## Homo sapiens TRIM67 Tripartite motif-containing protein 67

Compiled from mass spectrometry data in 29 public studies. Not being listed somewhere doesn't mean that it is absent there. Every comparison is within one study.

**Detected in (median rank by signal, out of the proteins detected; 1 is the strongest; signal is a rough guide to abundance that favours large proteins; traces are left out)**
  brain organoids (Homo sapiens with Oropouche virus): rank 1000 of 5200 (1 study)
  neuroblastoma cells: rank 1300 of 3800 (1 study)
  cortical organoids: rank 1800 of 6100 (1 study)
  iPSC-derived cortical neurons: rank 2400 of 5500 (2 studies, 2000 to 2700)
  iPSC-derived neuronal cells: rank 2900 of 7600 (1 study)
  SK-N-BE(2) cells: rank 2900 of 6600 (2 studies, 2800 to 3000)
  iPSC-derived dopaminergic neurons: rank 3400 of 8800 (1 study)
  SK-N-BE(2) cells (Homo sapiens with Human alphaherpesvirus 3): rank 3100 of 5600 (1 study)
  brain: rank 3300 of 6300 (1 study)
  cerebral organoids: rank 3700 of 7200 (4 studies, 2200 to 4300)
  hippocampal graft (Homo sapiens with Mus musculus): rank 4000 of 7600 (1 study)
  perirhinal cortex: rank 3400 of 4900 (1 study)
  BT-549 cells: rank 4500 of 7000 (1 study)
  MDA-MB-231 cells: rank 4700 of 7000 (1 study)
  TT cells: rank 5600 of 8100 (1 study)
  iPSC-derived neural cells: rank 5800 of 8300 (1 study)

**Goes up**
  human cerebral organoids derived from stem cells; day 70 vs day 0 of differentiation: 1.7x (n=4)
  human cerebral organoids derived from stem cells; day 120 vs day 0 of differentiation: 1.9x (n=4)
  10-week cortical organoids differentiated from human induced pluripotent stem cells vs human induced pluripotent stem cells (UCLiOO017-A-1 line); cortical organoids (IDMA medium) vs undifferentiated iPSCs: quantified only in IDMA organoid (n=3)
  10-week cortical organoids differentiated from human induced pluripotent stem cells vs human induced pluripotent stem cells (UCLiOO017-A-1 line); cortical organoids (BrainPhys medium) vs undifferentiated iPSCs: quantified only in BrainPhys organoid (n=3)
  human neural stem cells differentiated in culture for 14 days vs human neural stem cells in culture; 14 days of differentiation (PBS) vs undifferentiated: quantified only in PBS (n=3)
  human hiPSC-derived Ngn2-induced neurons vs human hiPSCs; Ngn2-induced neurons (18 days) vs hiPSCs: 28x (n=2)
  human iPSC-derived cells carrying doxycycline-inducible NGN2, cultured feeder-free; day 7 of neuronal induction vs undifferentiated iPSCs: quantified only in Day 7 neurons (n=3)
  human iPSC-derived cells carrying doxycycline-inducible NGN2, cultured feeder-free; day 14 of neuronal induction vs undifferentiated iPSCs: quantified only in Day 14 neurons (n=3)
  human KOLF2.1J iPSCs differentiated into neurons in culture; day 10 of neuronal differentiation vs undifferentiated iPSCs: 220x (n=5)
  human KOLF2.1J iPSCs differentiated into neurons in culture; day 14 of neuronal differentiation vs undifferentiated iPSCs: 880x (n=5)
  human KOLF2.1J iPSCs differentiated into neurons in culture; day 21 of neuronal differentiation vs undifferentiated iPSCs: 1500x (n=5)
  human KOLF2.1J iPSCs differentiated into neurons in culture; day 28 of neuronal differentiation vs undifferentiated iPSCs: 1600x (n=5)
  human NB1 neuroblastoma cells; ALKAL2 with lorlatinib vs ALKAL2 alone, 24 h: 1.8x (n=2)
  human NCI-H510 small cell lung cancer cells with doxycycline-inducible ONECUT2; ONECUT2 induction with doxycycline vs uninduced: quantified only in ONECUT2 induced (n=4)
  human SH-SY5Y neuroblastoma cells; differentiated vs undifferentiated, wild type: quantified only in Diff WT (n=3)
  intact dorsal forebrain-enriched telencephalic organoids grown from human H9 embryonic stem cells; day 90 vs day 60: 1.7x (n=3)

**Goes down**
  human CHLA-10 Ewing sarcoma cells with doxycycline-inducible EWSR1-FLI1 shRNA; doxycycline-induced EWSR1-FLI1 knockdown vs untreated: 8.6x (n=3)
  hSYN1::dTomato-positive cells FACS-sorted from telencephalic organoids grown from human H9 dual reporter stem cells; day 120 vs day 40 in hSYN1::dTomato+ neurons: 1.5x (n=3)
  human SH-SY5Y neuroblastoma cells; retinoic acid in 10% FBS for 6 days vs undifferentiated: 1.7x (n=3)
  human SH-SY5Y neuroblastoma cells; retinoic acid then retinoic acid plus TPA in 3% FBS for 6 days vs undifferentiated: 1.5x (n=3)